50S ribosomal protein L24 (rplX) in Azotobacter vinelandii

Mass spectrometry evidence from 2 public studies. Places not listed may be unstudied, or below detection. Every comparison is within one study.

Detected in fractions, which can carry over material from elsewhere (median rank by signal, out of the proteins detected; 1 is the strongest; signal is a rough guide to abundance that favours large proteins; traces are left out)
  cultured cells, outer membrane — #74 of 430 (1 study)
  cultured cells, partially purified extract — #200 of 1300 (1 study)
  cultured cells, cytoplasm — #210 of 750 (1 study)